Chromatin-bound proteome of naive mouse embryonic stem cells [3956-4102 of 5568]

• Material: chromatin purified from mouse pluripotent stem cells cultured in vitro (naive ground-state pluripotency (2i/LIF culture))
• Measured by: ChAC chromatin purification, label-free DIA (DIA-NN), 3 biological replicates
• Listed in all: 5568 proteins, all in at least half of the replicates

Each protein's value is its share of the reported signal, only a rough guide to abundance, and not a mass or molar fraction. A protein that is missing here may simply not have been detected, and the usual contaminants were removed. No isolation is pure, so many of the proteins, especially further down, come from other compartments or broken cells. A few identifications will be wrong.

• Pakap (PALM2-AKAP2 fusion protein) [O54931] [3.3 ppm]
• Piga (Phosphatidylinositol N-acetylglucosaminyltransferase subunit A) [Q64323] [3.3 ppm]
• Gosr2 (Golgi SNAP receptor complex member 2) [O35166] [3.3 ppm]
• Cbx2 (Chromobox protein homolog 2) [P30658] [3.3 ppm]
• Dusp11 (RNA/RNP complex-1-interacting phosphatase) [Q6NXK5] [3.2 ppm]
• Nedd4l (E3 ubiquitin-protein ligase NEDD4-like) [Q8CFI0] [3.2 ppm]
• Usp6nl (USP6 N-terminal-like protein) [Q80XC3] [3.2 ppm]
• B4galt7 (Beta-1,4-galactosyltransferase 7) [Q8R087] [3.2 ppm]
• Vamp7 (Vesicle-associated membrane protein 7) [P70280] [3.2 ppm]
• Tubgcp4 (Gamma-tubulin complex component 4) [Q9D4F8] [3.2 ppm]
• Elf2 (ETS-related transcription factor Elf-2) [Q9JHC9] [3.2 ppm]
• Asf1a (Histone chaperone ASF1A) [Q9CQE6] [3.2 ppm]
• Cdk17 (Cyclin-dependent kinase 17) [Q8K0D0] [3.2 ppm]
• Pmf1 (Polyamine-modulated factor 1) [Q9CPV5] [3.2 ppm]
• Kif24 (Kinesin-like protein KIF24) [Q6NWW5] [3.2 ppm]
• Prdm10 (PR domain zinc finger protein 10) [Q3UTQ7] [3.2 ppm]
• Vps50 (Syndetin) [Q8CI71] [3.2 ppm]
• Ift74 (Intraflagellar transport protein 74 homolog) [Q8BKE9] [3.2 ppm]
• Rdx (Radixin) [P26043] [3.2 ppm]
• Galnt7 (N-acetylgalactosaminyltransferase 7) [Q80VA0] [3.2 ppm]
• Bicra (BRD4-interacting chromatin-remodeling complex-associated protein) [F8VPZ9] [3.2 ppm]
• Frmd4a (FERM domain-containing protein 4A) [Q8BIE6] [3.2 ppm]
• Gprin3 (G protein-regulated inducer of neurite outgrowth 3) [Q8BWS5] [3.2 ppm]
• Rint1 (RAD50-interacting protein 1) [Q8BZ36] [3.2 ppm]
• Zbtb17 (Zinc finger and BTB domain-containing protein 17) [Q60821] [3.2 ppm]
• Unc13d (Protein unc-13 homolog D) [B2RUP2] [3.2 ppm]
• Gpbp1 (Vasculin) [Q6NXH3] [3.2 ppm]
• Chmp4b (Charged multivesicular body protein 4b) [Q9D8B3] [3.2 ppm]
• Hectd1 (E3 ubiquitin-protein ligase HECTD1) [Q69ZR2] [3.2 ppm]
• Cfap20dc (Protein CFAP20DC) [Q6P2K3] [3.2 ppm]
• Sash1 (SAM and SH3 domain-containing protein 1) [P59808] [3.2 ppm]
• Rarg (Retinoic acid receptor gamma) [P18911] [3.2 ppm]
• Hgh1 (Protein HGH1 homolog) [Q8C3I8] [3.2 ppm]
• Eaf1 (ELL-associated factor 1) [Q9D4C5] [3.2 ppm]
• Msh3 (DNA mismatch repair protein Msh3) [P13705] [3.2 ppm]
• Pdpk1 (3-phosphoinositide-dependent protein kinase 1) [Q9Z2A0] [3.2 ppm]
• Zfp26 (Zinc finger protein 26) [P10076] [3.2 ppm, seen in 2 of 3]
• Dnajc1 (DnaJ homolog subfamily C member 1) [Q61712] [3.2 ppm]
• Rhbdf2 (Inactive rhomboid protein 2) [Q80WQ6] [3.2 ppm]
• Gk (Glycerol kinase) [Q64516] [3.2 ppm]
• Diaph1 (Protein diaphanous homolog 1) [O08808] [3.2 ppm]
• Mrpl23 (Large ribosomal subunit protein uL23m) [O35972] [3.2 ppm]
• Ugdh (UDP-glucose 6-dehydrogenase) [O70475] [3.2 ppm]
• Vps35l (VPS35 endosomal protein-sorting factor-like) [Q8BWQ6] [3.2 ppm]
• Polr3d (DNA-directed RNA polymerase III subunit RPC4) [Q91WD1] [3.2 ppm]
• Ifitm2 (Interferon-induced transmembrane protein 2) [Q99J93] [3.2 ppm]
• Dctn3 (Dynactin subunit 3) [Q9Z0Y1] [3.2 ppm]
• Acadvl (Very long-chain specific acyl-CoA dehydrogenase, mitochondrial) [P50544] [3.2 ppm, seen in 2 of 3]
• Pclaf (PCNA-associated factor) [Q9CQX4] [3.2 ppm]
• Slc12a6 (Solute carrier family 12 member 6) [Q924N4] [3.2 ppm]
• Spop (Speckle-type POZ protein) [Q6ZWS8] [3.2 ppm]
• Tex30 (Testis-expressed protein 30) [Q3TUU5] [3.1 ppm]
• Zfp42 (Zinc finger protein 42) [P22227] [3.1 ppm]
• Suv39h1 (Histone-lysine N-methyltransferase SUV39H1) [O54864] [3.1 ppm]
• Zmym5 (Zinc finger MYM-type protein 5) [Q3U2E2] [3.1 ppm]
• Atf7ip (Activating transcription factor 7-interacting protein 1) [Q7TT18] [3.1 ppm]
• Carm1 (Histone-arginine methyltransferase CARM1) [Q9WVG6] [3.1 ppm]
• Hunk (Hormonally up-regulated neu tumor-associated kinase) [O88866] [3.1 ppm]
• Cluap1 (Clusterin-associated protein 1) [Q8R3P7] [3.1 ppm]
• Eral1 (GTPase Era, mitochondrial) [Q9CZU4] [3.1 ppm]
• Uri1 (Unconventional prefoldin RPB5 interactor) [Q3TLD5] [3.1 ppm]
• Rictor (Rapamycin-insensitive companion of mTOR) [Q6QI06] [3.1 ppm]
• Lpcat1 (Lysophosphatidylcholine acyltransferase 1) [Q3TFD2] [3.1 ppm]
• Ercc6l (DNA excision repair protein ERCC-6-like) [Q8BHK9] [3.1 ppm]
• Gm5478 (Predicted pseudogene 5478) [A0A2R8VHP3] [3.1 ppm]
• Mks1 (Tectonic-like complex member MKS1) [Q5SW45] [3.1 ppm]
• Golga7 (Golgin subfamily A member 7) [Q91W53] [3.1 ppm]
• Prkra (Interferon-inducible double-stranded RNA-dependent protein kinase activator A) [Q9WTX2] [3.1 ppm]
• Uqcc2 (Ubiquinol-cytochrome c reductase complex assembly factor 2) [Q9CQY6] [3.1 ppm]
• Bckdhb (2-oxoisovalerate dehydrogenase subunit beta, mitochondrial) [Q6P3A8] [3.1 ppm]
• Atpif1 (ATP synthase F1 subunit epsilon) [E9PV44] [3.1 ppm]
• R3hdm4 (R3H domain-containing protein 4) [Q4VBF2] [3.1 ppm]
• Eapp (E2F-associated phosphoprotein) [Q5BU09] [3.1 ppm]
• Uap1l1 (UDP-N-acetylhexosamine pyrophosphorylase-like protein 1) [Q3TW96] [3.1 ppm]
• Fem1b (Protein fem-1 homolog B) [Q9Z2G0] [3.1 ppm]
• 2410141K09Rik (RIKEN cDNA 2410141K09 gene) [K7N769] [3.1 ppm]
• Rbbp8 (DNA endonuclease RBBP8) [Q80YR6] [3.1 ppm]
• Stat2 (Signal transducer and activator of transcription 2) [Q9WVL2] [3.1 ppm, seen in 2 of 3]
• Ube2c (Ubiquitin-conjugating enzyme E2 C) [Q9D1C1] [3.1 ppm]
• Lpin1 (Phosphatidate phosphatase LPIN1) [Q91ZP3] [3.1 ppm]
• Pip4k2b (Phosphatidylinositol 5-phosphate 4-kinase type-2 beta) [Q80XI4] [3.1 ppm]
• Ddb2 (DNA damage-binding protein 2) [Q99J79] [3.1 ppm]
• Prep (Prolyl endopeptidase) [Q9QUR6] [3.1 ppm]
• Carmil1 (F-actin-uncapping protein LRRC16A) [Q6EDY6] [3.1 ppm]
• Tdp2 (Tyrosyl-DNA phosphodiesterase 2) [Q9JJX7] [3 ppm]
• Ercc1 (DNA excision repair protein ERCC-1) [P07903] [3 ppm]
• Mfn1 (Mitofusin-1) [Q811U4] [3 ppm]
• Nudcd1 (NudC domain-containing protein 1) [Q6PIP5] [3 ppm]
• Sars2 (Serine--tRNA ligase, mitochondrial) [Q9JJL8] [3 ppm]
• Uba6 (Ubiquitin-like modifier-activating enzyme 6) [Q8C7R4] [3 ppm]
• Mon2 (Protein MON2 homolog) [Q80TL7] [3 ppm]
• Erp29 (Endoplasmic reticulum resident protein 29) [P57759] [3 ppm]
• Mtch1 (Mitochondrial carrier homolog 1) [Q791T5] [3 ppm]
• Rad54l2 (Helicase ARIP4) [Q99NG0] [3 ppm]
• Ell2 (RNA polymerase II elongation factor ELL2) [Q3UKU1] [3 ppm]
• Kif21a (Kinesin-like protein KIF21A) [Q9QXL2] [3 ppm]
• Cip2a (Protein CIP2A) [Q8BWY9] [3 ppm]
• Kdm4b (Lysine-specific demethylase 4B) [Q91VY5] [3 ppm]
• Depdc7 (DEP domain-containing protein 7) [Q91WS7] [3 ppm]
• Patj (InaD-like protein) [Q63ZW7] [3 ppm]
• Ndufs4 (NADH dehydrogenase [ubiquinone] iron-sulfur protein 4, mitochondrial) [Q9CXZ1] [3 ppm]
• Ranbp17 (Ran-binding protein 17) [Q99NF8] [3 ppm]
• Vangl2 (Vang-like protein 2) [Q91ZD4] [3 ppm]
• Pip4p2 (Type 2 phosphatidylinositol 4,5-bisphosphate 4-phosphatase) [Q9CZX7] [3 ppm]
• Eif2b5 (Translation initiation factor eIF2B subunit epsilon) [Q8CHW4] [3 ppm]
• Ociad1 (OCIA domain-containing protein 1) [Q9CRD0] [3 ppm]
• Bag5 (BAG family molecular chaperone regulator 5) [Q8CI32] [3 ppm]
• Pan2 (PAN2-PAN3 deadenylation complex catalytic subunit Pan2) [Q8BGF7] [3 ppm]
• Tbpl1 (TATA box-binding protein-like 1) [P62340] [3 ppm]
• Arrb2 (Beta-arrestin-2) [Q91YI4] [3 ppm]
• Cnpy2 (Protein canopy homolog 2) [Q9QXT0] [3 ppm]
• Cop1 (E3 ubiquitin-protein ligase COP1) [Q9R1A8] [3 ppm]
• Wwox (WW domain-containing oxidoreductase) [Q91WL8] [3 ppm]
• Aarsd1 (Alanyl-tRNA editing protein Aarsd1) [Q3THG9] [3 ppm]
• Zbtb7b (Zinc finger and BTB domain-containing protein 7B) [Q64321] [3 ppm]
• Ccdc15 (Coiled-coil domain-containing protein 15) [Q8C9M2] [3 ppm]
• Fkbp15 (FK506-binding protein 15) [Q6P9Q6] [3 ppm]
• Zfp597 (Zinc finger protein 597) [E9Q6S0] [3 ppm]
• Xxylt1 (Xyloside xylosyltransferase 1) [Q3U4G3] [3 ppm]
• Ccdc51 (Mitochondrial potassium channel) [Q3URS9] [3 ppm]
• Cnot7 (CCR4-NOT transcription complex subunit 7) [Q60809] [3 ppm]
• Mrpl46 (Large ribosomal subunit protein mL46) [Q9EQI8] [3 ppm]
• Dazl (Deleted in azoospermia-like) [Q64368] [3 ppm]
• Cdk8 (Cyclin-dependent kinase 8) [Q8R3L8] [3 ppm]
• Inip (SOSS complex subunit C) [Q3TXT3] [3 ppm]
• Dhrs13 (Dehydrogenase/reductase SDR family member 13) [Q5SS80] [3 ppm]
• Gemin8 (Gem-associated protein 8) [Q8BHE1] [3 ppm]
• Gid8 (Glucose-induced degradation protein 8 homolog) [Q9D7M1] [3 ppm]
• Fam118a (Protein FAM118A) [Q91YN1] [3 ppm]
• Cog1 (Conserved oligomeric Golgi complex subunit 1) [Q9Z160] [3 ppm]
• Marcks (Myristoylated alanine-rich C-kinase substrate) [P26645] [3 ppm]
• Taf10 (Transcription initiation factor TFIID subunit 10) [Q8K0H5] [3 ppm]
• Exoc6 (Exocyst complex component 6) [Q8R313] [3 ppm]
• Atp6v0a4 (V-type proton ATPase 116 kDa subunit a 4) [Q920R6] [3 ppm]
• Tut1 (Speckle targeted PIP5K1A-regulated poly(A) polymerase) [Q8R3F9] [2.9 ppm]
• Plcb3 (1-phosphatidylinositol 4,5-bisphosphate phosphodiesterase beta-3) [P51432] [2.9 ppm]
• Tacc2 (Transforming acidic coiled-coil-containing protein 2) [Q9JJG0] [2.9 ppm]
• Spast (Spastin) [Q9QYY8] [2.9 ppm]
• Atl3 (Atlastin-3) [Q91YH5] [2.9 ppm]
• Tns1 (Tensin 1) [A0A087WQM0] [2.9 ppm]
• Sh3gl2 (Endophilin-A1) [Q62420] [2.9 ppm]
• Eif2b1 (Translation initiation factor eIF2B subunit alpha) [Q99LC8] [2.9 ppm]
• Gen1 (Flap endonuclease GEN homolog 1) [Q8BMI4] [2.9 ppm]
• Pdap1 (28 kDa heat- and acid-stable phosphoprotein) [Q3UHX2] [2.9 ppm]
• Tdrd12 (Putative ATP-dependent RNA helicase TDRD12) [Q9CWU0] [2.9 ppm]
• Rapgef1 (Rap guanine nucleotide exchange factor (GEF) 1) [A1L338] [2.9 ppm, seen in 2 of 3]
• Pdcd10 (Programmed cell death protein 10) [Q8VE70] [2.9 ppm]